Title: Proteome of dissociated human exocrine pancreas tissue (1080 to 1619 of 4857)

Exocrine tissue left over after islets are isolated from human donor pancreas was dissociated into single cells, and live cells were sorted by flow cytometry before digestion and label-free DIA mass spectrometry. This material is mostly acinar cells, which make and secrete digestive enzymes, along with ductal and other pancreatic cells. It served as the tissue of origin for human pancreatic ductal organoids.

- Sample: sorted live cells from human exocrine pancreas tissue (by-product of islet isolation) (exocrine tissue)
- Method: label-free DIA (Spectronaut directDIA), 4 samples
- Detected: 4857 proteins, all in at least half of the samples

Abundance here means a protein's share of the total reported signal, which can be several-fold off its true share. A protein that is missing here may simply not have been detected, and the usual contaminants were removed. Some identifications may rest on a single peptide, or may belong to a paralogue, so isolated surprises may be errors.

rank	gene	accession	share (%)	found_in
1080	CRELD2	Q6UXH1	0.015	4/4
1081	VPS26A	O75436	0.015	4/4
1082	HAAO	P46952	0.015	4/4
1083	CCDC47	Q96A33	0.015	4/4
1084	IDE	P14735	0.015	4/4
1085	CXADR	P78310	0.015	4/4
1086	DCXR	Q7Z4W1	0.015	4/4
1087	PSMB4	P28070	0.015	4/4
1088	PSMD6	Q15008	0.015	4/4
1089	PRPF8	Q6P2Q9	0.015	4/4
1090	EIF3E	P60228	0.015	4/4
1091	SFXN1	Q9H9B4	0.015	4/4
1092	LBR	Q14739	0.015	4/4
1093	SHMT2	P34897	0.015	4/4
1094	SEPTIN9	Q9UHD8	0.015	4/4
1095	LAMTOR3	Q9UHA4	0.015	4/4
1096	MPP7	Q5T2T1	0.015	4/4
1097	TPD52L2	O43399	0.015	4/4
1098	NFIC	P08651	0.015	4/4
1099	HYI	Q5T013	0.015	4/4
1100	PLGRKT	Q9HBL7	0.015	3/4
1101	COPS8	Q99627	0.015	4/4
1102	SEPTIN2	Q15019	0.015	4/4
1103	DYNC1I2	Q13409	0.015	4/4
1104	CHCHD3	Q9NX63	0.015	4/4
1105	METAP2	P50579	0.015	4/4
1106	ERO1B	Q86YB8	0.015	4/4
1107	ATP13A1	Q9HD20	0.015	4/4
1108	ARHGEF1	Q92888	0.015	4/4
1109	SF3B6	Q9Y3B4	0.015	4/4
1110	PFDN1	O60925	0.015	4/4
1111	PSMD9	O00233	0.015	4/4
1112	CD44	P16070	0.015	4/4
1113	PEF1	Q9UBV8	0.015	4/4
1114	ARL8B	Q9NVJ2	0.015	4/4
1115	FCSK	Q8N0W3	0.015	4/4
1116	MYO5C	Q9NQX4	0.015	4/4
1117	RUVBL2	Q9Y230	0.015	4/4
1118	CCT7	Q99832	0.015	4/4
1119	TMEM126A	Q9H061	0.015	4/4
1120	ACTBL2	Q562R1	0.015	4/4
1121	TMEM43	Q9BTV4	0.015	4/4
1122	ANP32B	Q92688	0.015	4/4
1123	ILF2	Q12905	0.015	4/4
1124	RHOG	P84095	0.015	4/4
1125	NASP	P49321	0.015	4/4
1126	MYO1B	O43795	0.015	4/4
1127	AGPAT2	O15120	0.015	4/4
1128	MAT1A	Q00266	0.015	4/4
1129	FAM98C	Q17RN3	0.015	4/4
1130	HOGA1	Q86XE5	0.015	4/4
1131	RAB14	P61106	0.015	4/4
1132	NIT2	Q9NQR4	0.015	4/4
1133	SCLT1	Q96NL6	0.015	3/4
1134	RPL24	P83731	0.015	4/4
1135	PTGES3	Q15185	0.014	4/4
1136	CYCS	P99999	0.014	4/4
1137	SFXN3	Q9BWM7	0.014	4/4
1138	SNTB1	Q13884	0.014	4/4
1139	GALK1	P51570	0.014	4/4
1140	ARHGAP18	Q8N392	0.014	4/4
1141	HLA-B	P01889	0.014	4/4
1142	PGGT1B	P53609	0.014	4/4
1143	HSPA4	P34932	0.014	4/4
1144	ZNF207	O43670	0.014	4/4
1145	CCDC9	Q9Y3X0	0.014	4/4
1146	FLOT2	Q14254	0.014	4/4
1147	TPM4	P67936	0.014	4/4
1148	GSTM2	P28161	0.014	4/4
1149	HACD3	Q9P035	0.014	4/4
1150	FAF2	Q96CS3	0.014	4/4
1151	CSDE1	O75534	0.014	4/4
1152	EIF3H	O15372	0.014	4/4
1153	MBOAT7	Q96N66	0.014	4/4
1154	YIPF5	Q969M3	0.014	4/4
1155	C8orf82	Q6P1X6	0.014	4/4
1156	STX7	O15400	0.014	4/4
1157	RNF213	Q63HN8	0.014	4/4
1158	RAB10	P61026	0.014	4/4
1159	PLA2G1B	P04054	0.014	4/4
1160	MIA2	Q96PC5	0.014	4/4
1161	PLS3	P13797	0.014	4/4
1162	DPYSL2	Q16555	0.014	4/4
1163	CEPT1	Q9Y6K0	0.014	4/4
1164	JUP	P14923	0.014	4/4
1165	VAPB	O95292	0.014	4/4
1166	IFIT5	Q13325	0.014	4/4
1167	SULT1C2	O00338	0.014	4/4
1168	VIL1	P09327	0.014	4/4
1169	NDUFB8	O95169	0.014	4/4
1170	PHPT1	Q9NRX4	0.014	4/4
1171	PSMA2	P25787	0.014	4/4
1172	FTH1	P02794	0.014	4/4
1173	GNAI3	P08754	0.014	4/4
1174	SLC44A2	Q8IWA5	0.014	4/4
1175	SRP19	P09132	0.014	4/4
1176	CHMP2B	Q9UQN3	0.014	4/4
1177	DENR	O43583	0.014	4/4
1178	TPR	P12270	0.014	4/4
1179	LGALS4	P56470	0.014	4/4
1180	ANPEP	P15144	0.014	4/4
1181	AKR1B1	P15121	0.014	4/4
1182	SNU13	P55769	0.014	4/4
1183	CYB5R1	Q9UHQ9	0.014	4/4
1184	GOLGB1	Q14789	0.014	4/4
1185	EPHX2	P34913	0.014	4/4
1186	LAMC1	P11047	0.014	4/4
1187	SUPT6H	Q7KZ85	0.014	4/4
1188	PPP2R2D	Q66LE6	0.014	4/4
1189	PRKCD	Q05655	0.014	4/4
1190	PSMD14	O00487	0.014	4/4
1191	PAICS	P22234	0.014	4/4
1192	VKORC1L1	Q8N0U8	0.014	4/4
1193	ME2	P23368	0.014	4/4
1194	GALM	Q96C23	0.014	4/4
1195	LETM1	O95202	0.014	4/4
1196	UBXN4	Q92575	0.014	4/4
1197	SCRN1	Q12765	0.014	4/4
1198	OTC	P00480	0.014	4/4
1199	GPHN	Q9NQX3	0.014	4/4
1200	MAP2K1	Q02750	0.014	4/4
1201	NHP2	Q9NX24	0.013	4/4
1202	MYL6B	P14649	0.013	2/4
1203	RDX	P35241	0.013	4/4
1204	DDX5	P17844	0.013	4/4
1205	RAD23A	P54725	0.013	4/4
1206	STRAP	Q9Y3F4	0.013	4/4
1207	ATP6V0D1	P61421	0.013	4/4
1208	PCCB	P05166	0.013	4/4
1209	ERGIC3	Q9Y282	0.013	4/4
1210	NDUFB3	O43676	0.013	4/4
1211	ACADSB	P45954	0.013	4/4
1212	KALRN	O60229	0.013	4/4
1213	GOLGA3	Q08378	0.013	4/4
1214	PNPT1	Q8TCS8	0.013	4/4
1215	NDUFA7	O95182	0.013	4/4
1216	WASF2	Q9Y6W5	0.013	4/4
1217	ECI2	O75521	0.013	4/4
1218	SYTL1	Q8IYJ3	0.013	4/4
1219	ACTR1A	P61163	0.013	4/4
1220	SLC25A13	Q9UJS0	0.013	4/4
1221	ABHD12	Q8N2K0	0.013	4/4
1222	IDH3G	P51553	0.013	4/4
1223	DDX42	Q86XP3	0.013	4/4
1224	HEBP2	Q9Y5Z4	0.013	4/4
1225	ADH1C	P00326	0.013	4/4
1226	PPM1F	P49593	0.013	4/4
1227	NME3	Q13232	0.013	4/4
1228	MAT2B	Q9NZL9	0.013	4/4
1229	TTLL12	Q14166	0.013	4/4
1230	JPT2	Q9H910	0.013	4/4
1231	TTC38	Q5R3I4	0.013	4/4
1232	MIEN1	Q9BRT3	0.013	4/4
1233	GOT1	P17174	0.013	4/4
1234	SFT2D3	Q587I9	0.013	3/4
1235	ABCC3	O15438	0.013	4/4
1236	THUMPD1	Q9NXG2	0.013	4/4
1237	EMC1	Q8N766	0.013	4/4
1238	WBP2	Q969T9	0.013	4/4
1239	HMGCL	P35914	0.013	4/4
1240	ALDH1B1	P30837	0.013	4/4
1241	SNRNP40	Q96DI7	0.013	4/4
1242	KHDRBS1	Q07666	0.013	4/4
1243	GNPNAT1	Q96EK6	0.013	4/4
1244	WDR77	Q9BQA1	0.013	4/4
1245	MSH5	O43196	0.013	4/4
1246	GSTM1	P09488	0.013	4/4
1247	MGAT2	Q10469	0.013	4/4
1248	SNX3	O60493	0.013	4/4
1249	ALAD	P13716	0.013	4/4
1250	PCMT1	P22061	0.013	4/4
1251	BLVRA	P53004	0.013	4/4
1252	TPT1	P13693	0.013	4/4
1253	PTER	Q96BW5	0.013	4/4
1254	OCLN	Q16625	0.013	4/4
1255	HNRNPUL1	Q9BUJ2	0.013	4/4
1256	TGOLN2	O43493	0.013	4/4
1257	PPP6C	O00743	0.013	3/4
1258	ATP6V1B2	P21281	0.013	4/4
1259	GCSH	P23434	0.013	4/4
1260	G6PD	P11413	0.012	4/4
1261	F11R	Q9Y624	0.012	4/4
1262	GBE1	Q04446	0.012	4/4
1263	ILVBL	A1L0T0	0.012	4/4
1264	NUP93	Q8N1F7	0.012	4/4
1265	SHTN1	A0MZ66	0.012	4/4
1266	PDCD6	O75340	0.012	4/4
1267	NDUFB6	O95139	0.012	4/4
1268	BSG	P35613	0.012	4/4
1269	WAS	P42768	0.012	3/4
1270	RPS29	P62273	0.012	4/4
1271	PODXL	O00592	0.012	4/4
1272	SACM1L	Q9NTJ5	0.012	4/4
1273	AFG3L2	Q9Y4W6	0.012	4/4
1274	FAHD1	Q6P587	0.012	4/4
1275	CLCN3	P51790	0.012	2/4
1276	PRPF40A	O75400	0.012	4/4
1277	RPLP0	P05388	0.012	4/4
1278	PYM1	Q9BRP8	0.012	4/4
1279	QTRT1	Q9BXR0	0.012	4/4
1280	CRIP2	P52943	0.012	4/4
1281	NOC3L	Q8WTT2	0.012	3/4
1282	PARVA	Q9NVD7	0.012	4/4
1283	MYO6	Q9UM54	0.012	4/4
1284	CAD	P27708	0.012	4/4
1285	PGP	A6NDG6	0.012	4/4
1286	LPCAT3	Q6P1A2	0.012	4/4
1287	LMF1	Q96S06	0.012	4/4
1288	DIAPH1	O60610	0.012	4/4
1289	TWF1	Q12792	0.012	4/4
1290	PKP2	Q99959	0.012	4/4
1291	CLPX	O76031	0.012	4/4
1292	HINT3	Q9NQE9	0.012	4/4
1293	GART	P22102	0.012	4/4
1294	TMPO	P42167	0.012	4/4
1295	EIF2B1	Q14232	0.012	4/4
1296	ITGA6	P23229	0.012	4/4
1297	ATP6V1A	P38606	0.012	4/4
1298	TRA2B	P62995	0.012	4/4
1299	TMEM33	P57088	0.012	4/4
1300	DTD1	Q8TEA8	0.012	4/4
1301	GLYR1	Q49A26	0.012	4/4
1302	AHSA1	O95433	0.012	4/4
1303	PSMD4	P55036	0.012	4/4
1304	LYPLA1	O75608	0.012	4/4
1305	DYNLRB1	Q9NP97	0.012	4/4
1306	NDUFS8	O00217	0.012	4/4
1307	KCTD14	Q9BQ13	0.012	4/4
1308	DSG2	Q14126	0.012	4/4
1309	MTPN	P58546	0.012	4/4
1310	SH3GLB2	Q9NR46	0.012	4/4
1311	ACAD9	Q9H845	0.012	4/4
1312	EFTUD2	Q15029	0.012	4/4
1313	RECQL	P46063	0.012	4/4
1314	LSM6	P62312	0.012	4/4
1315	IBA57	Q5T440	0.012	4/4
1316	NECAP1	Q8NC96	0.012	4/4
1317	OCIAD1	Q9NX40	0.012	4/4
1318	POF1B	Q8WVV4	0.012	4/4
1319	DRG1	Q9Y295	0.012	4/4
1320	EPCAM	P16422	0.012	4/4
1321	NEURL3	Q96EH8	0.012	4/4
1322	GDI1	P31150	0.012	4/4
1323	GAMT	Q14353	0.012	4/4
1324	ALDOB	P05062	0.012	4/4
1325	TOMM5	Q8N4H5	0.012	4/4
1326	EI24	O14681	0.012	4/4
1327	ALDH16A1	Q8IZ83	0.012	4/4
1328	APPL1	Q9UKG1	0.012	4/4
1329	PGRMC1	O00264	0.012	4/4
1330	RNPS1	Q15287	0.012	4/4
1331	SLC25A11	Q02978	0.012	4/4
1332	CUTA	O60888	0.012	3/4
1333	NAP1L4	Q99733	0.012	4/4
1334	PSMD3	O43242	0.012	4/4
1335	PIN4	Q9Y237	0.012	4/4
1336	RABL3	Q5HYI8	0.012	4/4
1337	COBLL1	Q53SF7	0.012	4/4
1338	SMIM20	Q8N5G0	0.012	4/4
1339	RARS2	Q5T160	0.012	4/4
1340	FABP5	Q01469	0.012	4/4
1341	LSM7	Q9UK45	0.012	4/4
1342	SELENOH	Q8IZQ5	0.012	4/4
1343	CPNE3	O75131	0.012	4/4
1344	POLR2C	P19387	0.012	4/4
1345	ARF6	P62330	0.012	4/4
1346	NDUFB5	O43674	0.012	4/4
1347	NGLY1	Q96IV0	0.012	4/4
1348	NAP1L1	P55209	0.012	4/4
1349	COTL1	Q14019	0.012	4/4
1350	GPD2	P43304	0.011	4/4
1351	TMC5	Q6UXY8	0.011	3/4
1352	ARHGAP17	Q68EM7	0.011	4/4
1353	CLDN10	P78369	0.011	4/4
1354	GNS	P15586	0.011	4/4
1355	SYVN1	Q86TM6	0.011	4/4
1356	CLCC1	Q96S66	0.011	4/4
1357	ADAM10	O14672	0.011	4/4
1358	UBFD1	O14562	0.011	4/4
1359	EEF1A1	P68104	0.011	3/4
1360	CREB1	P16220	0.011	4/4
1361	NUBP1	P53384	0.011	4/4
1362	SPRYD4	Q8WW59	0.011	4/4
1363	DNM2	P50570	0.011	4/4
1364	SF3B4	Q15427	0.011	4/4
1365	LMF2	Q9BU23	0.011	4/4
1366	GCDH	Q92947	0.011	4/4
1367	PSMB2	P49721	0.011	4/4
1368	HSDL2	Q6YN16	0.011	4/4
1369	FBP2	O00757	0.011	4/4
1370	CDC5L	Q99459	0.011	4/4
1371	BCKDK	O14874	0.011	4/4
1372	CTTN	Q14247	0.011	4/4
1373	SAFB	Q15424	0.011	4/4
1374	MAN2A1	Q16706	0.011	4/4
1375	TOMM34	Q15785	0.011	4/4
1376	LIMS1	P48059	0.011	4/4
1377	PBDC1	Q9BVG4	0.011	4/4
1378	RAB6A	P20340	0.011	4/4
1379	GALK2	Q01415	0.011	4/4
1380	OXSR1	O95747	0.011	4/4
1381	CYP51A1	Q16850	0.011	4/4
1382	MPC2	O95563	0.011	4/4
1383	UFSP2	Q9NUQ7	0.011	4/4
1384	CPSF3	Q9UKF6	0.011	4/4
1385	CDIPT	O14735	0.011	4/4
1386	DNAJA3	Q96EY1	0.011	4/4
1387	PLIN3	O60664	0.011	4/4
1388	ABHD11	Q8NFV4	0.011	4/4
1389	RANGAP1	P46060	0.011	4/4
1390	CKB	P12277	0.011	4/4
1391	ACSS1	Q9NUB1	0.011	4/4
1392	UBTF	P17480	0.011	4/4
1393	RAB35	Q15286	0.011	4/4
1394	PLS1	Q14651	0.011	4/4
1395	PKD1	P98161	0.011	4/4
1396	NUDT21	O43809	0.011	4/4
1397	DCTN1	Q14203	0.011	4/4
1398	SAP18	O00422	0.011	4/4
1399	CNBP	P62633	0.011	4/4
1400	GPS1	Q13098	0.011	4/4
1401	UCHL5	Q9Y5K5	0.011	4/4
1402	SPTBN2	O15020	0.011	4/4
1403	POLR2E	P19388	0.011	4/4
1404	DCTN3	O75935	0.011	4/4
1405	SNX5	Q9Y5X3	0.011	4/4
1406	PAXX	Q9BUH6	0.011	4/4
1407	PPCS	Q9HAB8	0.011	4/4
1408	CPSF7	Q8N684	0.011	4/4
1409	RSU1	Q15404	0.011	4/4
1410	ARPIN	Q7Z6K5	0.011	4/4
1411	AURKAIP1	Q9NWT8	0.011	2/4
1412	H1-10	Q92522	0.011	4/4
1413	ACTR1B	P42025	0.011	4/4
1414	LIN7C	Q9NUP9	0.011	4/4
1415	AP3D1	O14617	0.011	4/4
1416	GCLC	P48506	0.011	4/4
1417	SMC1A	Q14683	0.011	4/4
1418	DHCR24	Q15392	0.011	3/4
1419	GYG1	P46976	0.011	4/4
1420	AP3B1	O00203	0.011	4/4
1421	ACTG1	P63261	0.011	4/4
1422	SLC16A10	Q8TF71	0.011	4/4
1423	UCHL3	P15374	0.011	4/4
1424	EIF3C	Q99613	0.011	4/4
1425	FUCA1	P04066	0.011	4/4
1426	MAPK9	P45984	0.011	4/4
1427	MYH10	P35580	0.011	4/4
1428	TIMMDC1	Q9NPL8	0.011	4/4
1429	RWDD1	Q9H446	0.011	4/4
1430	CD81	P60033	0.011	4/4
1431	UBE2J1	Q9Y385	0.011	4/4
1432	MYO1D	O94832	0.011	4/4
1433	SLC35B2	Q8TB61	0.011	4/4
1434	VPS36	Q86VN1	0.011	4/4
1435	ACOT9	Q9Y305	0.011	4/4
1436	GSTK1	Q9Y2Q3	0.011	4/4
1437	PRPF6	O94906	0.011	4/4
1438	URB1	O60287	0.011	3/4
1439	STAT1	P42224	0.011	4/4
1440	COPS4	Q9BT78	0.011	4/4
1441	OTUB1	Q96FW1	0.011	4/4
1442	SON	P18583	0.011	4/4
1443	SEL1L	Q9UBV2	0.011	4/4
1444	PSMF1	Q92530	0.011	4/4
1445	CHMP2A	O43633	0.011	4/4
1446	PAFAH1B2	P68402	0.011	4/4
1447	RAB21	Q9UL25	0.011	4/4
1448	INSR	P06213	0.011	4/4
1449	PSMD8	P48556	0.011	4/4
1450	SLC33A1	O00400	0.011	4/4
1451	NUP62	P37198	0.011	4/4
1452	CD2AP	Q9Y5K6	0.011	4/4
1453	SH3GLB1	Q9Y371	0.01	4/4
1454	TIMM22	Q9Y584	0.01	4/4
1455	LLGL2	Q6P1M3	0.01	4/4
1456	COASY	Q13057	0.01	4/4
1457	RBM14	Q96PK6	0.01	4/4
1458	SAMM50	Q9Y512	0.01	4/4
1459	TCEAL3	Q969E4	0.01	4/4
1460	CCAR1	Q8IX12	0.01	4/4
1461	SCCPDH	Q8NBX0	0.01	4/4
1462	DIABLO	Q9NR28	0.01	4/4
1463	TMOD3	Q9NYL9	0.01	4/4
1464	GNB2	P62879	0.01	4/4
1465	ARPC1B	O15143	0.01	4/4
1466	PABPC1	P11940	0.01	4/4
1467	SNX9	Q9Y5X1	0.01	4/4
1468	DYNLL2	Q96FJ2	0.01	4/4
1469	PRXL2A	Q9BRX8	0.01	4/4
1470	NIPSNAP3A	Q9UFN0	0.01	4/4
1471	PITRM1	Q5JRX3	0.01	4/4
1472	TACSTD2	P09758	0.01	4/4
1473	COQ5	Q5HYK3	0.01	4/4
1474	NIPSNAP1	Q9BPW8	0.01	4/4
1475	PRMT5	O14744	0.01	4/4
1476	PPP2R1A	P30153	0.01	4/4
1477	FITM2	Q8N6M3	0.01	4/4
1478	ADD1	P35611	0.01	4/4
1479	MAGT1	Q9H0U3	0.01	4/4
1480	TIMM10	P62072	0.01	4/4
1481	AGK	Q53H12	0.01	4/4
1482	PAFAH1B1	P43034	0.01	4/4
1483	ASMTL	O95671	0.01	4/4
1484	PREP	P48147	0.01	4/4
1485	PRRC1	Q96M27	0.01	4/4
1486	SEPTIN11	Q9NVA2	0.01	4/4
1487	CWF19L1	Q69YN2	0.01	4/4
1488	TMEM245	Q9H330	0.01	4/4
1489	UBA3	Q8TBC4	0.01	4/4
1490	EIF1AX	P47813	0.01	4/4
1491	TNKS1BP1	Q9C0C2	0.01	4/4
1492	ATP6V1G1	O75348	0.01	4/4
1493	LCP1	P13796	0.01	4/4
1494	AMT	P48728	0.01	4/4
1495	AK1	P00568	0.01	4/4
1496	HK1	P19367	0.01	4/4
1497	ALG12	Q9BV10	0.01	4/4
1498	MRPL41	Q8IXM3	0.01	4/4
1499	HMGB1	P09429	0.01	4/4
1500	XPO1	O14980	0.01	4/4
1501	CBX1	P83916	0.01	4/4
1502	PPP1R7	Q15435	0.01	4/4
1503	PHYHD1	Q5SRE7	0.01	4/4
1504	CNPY3	Q9BT09	0.01	4/4
1505	BPHL	Q86WA6	0.01	4/4
1506	IDI1	Q13907	0.01	4/4
1507	SMPDL3B	Q92485	0.01	4/4
1508	RER1	O15258	0.01	4/4
1509	ISOC1	Q96CN7	0.01	4/4
1510	FTL	P02792	0.01	4/4
1511	SYTL5	Q8TDW5	0.01	4/4
1512	RDH11	Q8TC12	0.01	4/4
1513	NDUFA12	Q9UI09	0.01	4/4
1514	CYBRD1	Q53TN4	0.01	3/4
1515	FLII	Q13045	0.01	4/4
1516	SLC9A1	P19634	0.01	3/4
1517	RCC1	P18754	0.01	4/4
1518	DHTKD1	Q96HY7	0.01	4/4
1519	MYH14	Q7Z406	0.0099	4/4
1520	MAN1A2	O60476	0.0099	4/4
1521	FBXO22	Q8NEZ5	0.0099	4/4
1522	TOMM22	Q9NS69	0.0099	4/4
1523	GHDC	Q8N2G8	0.0099	4/4
1524	ARFIP1	P53367	0.0099	4/4
1525	COA3	Q9Y2R0	0.0099	4/4
1526	PAPSS1	O43252	0.0099	4/4
1527	PHF5A	Q7RTV0	0.0099	4/4
1528	COPS3	Q9UNS2	0.0099	4/4
1529	MIA3	Q5JRA6	0.0098	4/4
1530	AP1M1	Q9BXS5	0.0098	4/4
1531	FBRSL1	Q9HCM7	0.0098	4/4
1532	KPNA6	O60684	0.0098	4/4
1533	SEC61A1	P61619	0.0098	4/4
1534	USP7	Q93009	0.0098	4/4
1535	PRC1	O43663	0.0098	4/4
1536	VPS52	Q8N1B4	0.0098	4/4
1537	LYPLAL1	Q5VWZ2	0.0098	4/4
1538	SCD	O00767	0.0098	3/4
1539	MUC1	P15941	0.0098	4/4
1540	SLC35A2	P78381	0.0098	3/4
1541	ALDH5A1	P51649	0.0098	4/4
1542	NDUFS5	O43920	0.0098	4/4
1543	CYP20A1	Q6UW02	0.0098	4/4
1544	MAOB	P27338	0.0097	4/4
1545	AP2B1	P63010	0.0097	4/4
1546	DDX3X	O00571	0.0097	4/4
1547	MT-ND2	P03891	0.0097	4/4
1548	GUCY1B1	Q02153	0.0097	4/4
1549	DR1	Q01658	0.0097	4/4
1550	DNPEP	Q9ULA0	0.0097	4/4
1551	AUH	Q13825	0.0097	4/4
1552	CYFIP1	Q7L576	0.0097	4/4
1553	PCYOX1	Q9UHG3	0.0097	4/4
1554	ATXN2L	Q8WWM7	0.0097	4/4
1555	PDXDC1	Q6P996	0.0097	4/4
1556	RAB5B	P61020	0.0097	4/4
1557	CFTR	P13569	0.0097	4/4
1558	LAMTOR1	Q6IAA8	0.0097	4/4
1559	STX5	Q13190	0.0096	4/4
1560	SRRT	Q9BXP5	0.0096	4/4
1561	RRS1	Q15050	0.0096	4/4
1562	MTX1	Q13505	0.0096	4/4
1563	TMEM167A	Q8TBQ9	0.0096	4/4
1564	ANK3	Q12955	0.0096	4/4
1565	HSPA2	P54652	0.0096	4/4
1566	ERGIC1	Q969X5	0.0096	4/4
1567	RETREG3	Q86VR2	0.0096	4/4
1568	ACP2	P11117	0.0096	4/4
1569	LRRC57	Q8N9N7	0.0096	4/4
1570	SUMF2	Q8NBJ7	0.0095	4/4
1571	SCAMP2	O15127	0.0095	4/4
1572	ATP5MF	P56134	0.0095	4/4
1573	SNTB2	Q13425	0.0095	4/4
1574	POLDIP2	Q9Y2S7	0.0095	4/4
1575	SEC24D	O94855	0.0095	4/4
1576	GPX1	P07203	0.0095	4/4
1577	NPC2	P61916	0.0095	4/4
1578	CD9	P21926	0.0095	4/4
1579	ADSL	P30566	0.0095	4/4
1580	UNC45A	Q9H3U1	0.0095	4/4
1581	PRKAR1A	P10644	0.0095	4/4
1582	CLPTM1L	Q96KA5	0.0095	4/4
1583	TCEA1	P23193	0.0095	4/4
1584	USE1	Q9NZ43	0.0095	4/4
1585	TM9SF1	O15321	0.0095	4/4
1586	DBNL	Q9UJU6	0.0095	4/4
1587	APOOL	Q6UXV4	0.0095	4/4
1588	SLIRP	Q9GZT3	0.0095	4/4
1589	AGPAT5	Q9NUQ2	0.0095	3/4
1590	PALLD	Q8WX93	0.0095	3/4
1591	CGN	Q9P2M7	0.0094	4/4
1592	AP3S1	Q92572	0.0094	4/4
1593	SURF1	Q15526	0.0094	4/4
1594	CAVIN2	O95810	0.0094	4/4
1595	DNAJC8	O75937	0.0094	4/4
1596	PPP2CA	P67775	0.0094	4/4
1597	NUP205	Q92621	0.0094	4/4
1598	CAPRIN1	Q14444	0.0094	4/4
1599	HMGN1	P05114	0.0094	4/4
1600	EPS8L2	Q9H6S3	0.0094	4/4
1601	UBE2V2	Q15819	0.0094	4/4
1602	SLC35A4	L0R6Q1	0.0094	4/4
1603	TES	Q9UGI8	0.0094	4/4
1604	RSL1D1	O76021	0.0094	4/4
1605	MTREX	P42285	0.0094	4/4
1606	DNAJC1	Q96KC8	0.0094	4/4
1607	MAP2K6	P52564	0.0094	4/4
1608	NDUFA11	Q86Y39	0.0093	4/4
1609	RGN	Q15493	0.0093	4/4
1610	PPIL3	Q9H2H8	0.0093	4/4
1611	FAH	P16930	0.0093	4/4
1612	PPIL1	Q9Y3C6	0.0093	4/4
1613	HNF1B	P35680	0.0093	3/4
1614	NDRG1	Q92597	0.0093	4/4
1615	WASL	O00401	0.0093	4/4
1616	ATOX1	O00244	0.0093	4/4
1617	TMUB1	Q9BVT8	0.0093	4/4
1618	CMAS	Q8NFW8	0.0093	4/4
1619	CPSF6	Q16630	0.0092	4/4